Lama5 (Laminin subunit alpha-5), Rattus norvegicus

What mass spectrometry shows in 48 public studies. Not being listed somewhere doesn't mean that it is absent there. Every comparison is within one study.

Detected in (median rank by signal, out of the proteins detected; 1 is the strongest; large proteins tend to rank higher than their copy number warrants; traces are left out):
glomerulus [#96 of 6200 (1 study)]
biotube graft [#79 of 1600 (1 study)]
cardiomyocyte-neuron co-culture [#190 of 2500 (1 study)]
kidney tubules [#690 of 5900 (1 study)]
medial prefrontal cortex [#660 of 4500 (1 study)]
colon [#460 of 1800 (1 study)]
heart primordium [#980 of 7200 (1 study)]
heart [#760 of 4200 (9 studies, middle half 560 to 1000)]
prostate [#730 of 3900 (1 study)]
kidney [#970 of 6200 (4 studies, 520 to 1200)]
primitive heart tube [#1100 of 7100 (1 study)]
cardiomyocytes [#820 of 4000 (3 studies, 360 to 1900)]
submandibular gland [#920 of 4700 (1 study)]
skeletal muscle [#800 of 3400 (1 study)]
neurointermediate lobe of pituitary [#1200 of 7400 (2 studies, 400 to 2000)]
medial amygdala [#1000 of 4500 (1 study)]
heart left ventricle [#940 of 3400 (3 studies, 560 to 940)]
atrial cardiomyocytes [#1200 of 4400 (1 study)]
cochlea [#890 of 2000 (1 study)]
bone marrow mesenchymal stromal cells [#1700 of 7300 (1 study)]
trigeminal ganglion [#1400 of 4800 (1 study)]
right atrium [#1900 of 5700 (1 study)]
left atrium [#1900 of 5600 (1 study)]
testis [#1900 of 5600 (1 study)]
ovary [#1300 of 2400 (1 study)]
right ventricle [#1900 of 5300 (1 study)]
left ventricle [#2000 of 5400 (1 study)]
nucleus accumbens [#2100 of 5900 (2 studies, 830 to 3500)]
R28 cells [#1900 of 4200 (1 study)]
cerebral cortex [#1800 of 3900 (1 study)]
cardiac fibroblasts [#1600 of 2800 (1 study)]
lung [#2700 of 7600 (2 studies, 200 to 5100)]
hippocampus [#2900 of 6200 (4 studies, 490 to 4400)]
frontal cortex [#4100 of 6700 (1 study)]
cultured neuronal cells [#4100 of 6300 (1 study)]

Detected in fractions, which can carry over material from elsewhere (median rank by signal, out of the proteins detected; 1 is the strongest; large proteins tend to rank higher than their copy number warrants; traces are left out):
cortical neurons, cell surface [#82 of 830 (1 study)]
adrenal cortex, extracellular matrix [#43 of 170 (1 study)]
cultured neuronal cells, culture medium [#190 of 2900 (1 study)]
neonatal ventricular myocytes, culture medium [#160 of 620 (1 study)]
L6 myoblasts, membranes [#560 of 6200 (1 study)]

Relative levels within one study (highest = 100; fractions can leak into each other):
lung 100, kidney 53, skeletal muscle 22, testis 8

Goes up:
heart tissue of rats | myocardial infarction vs sham operation, 15 days after operation | 3.7x (n=3)
heart tissue of rats | 15 days vs day of myocardial infarction, untreated | 3.2x (n=3)
membrane-enriched fraction of rat L6 myoblast cell line differentiated into myotubes | 7-day myotubes vs undifferentiated myoblasts | 1.4x (n=3)

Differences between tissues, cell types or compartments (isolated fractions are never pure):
decellularized extracellular matrix from adult Sprague-Dawley rat adrenal cortex | outer fraction vs inner fraction | 4.4x higher (n=6)
Rattus norvegicus | kidney vs liver | quantified only in kidney (n=3)
Rattus norvegicus | tubules vs glomeruli, after ex vivo perifusion | 6.1x lower (n=3)
Rattus norvegicus | lung vs kidney | 1.8x higher (n=4)
Rattus norvegicus | leg muscle vs kidney | 2.2x lower (n=4)
Rattus norvegicus | testis vs kidney | 6.5x lower (n=4)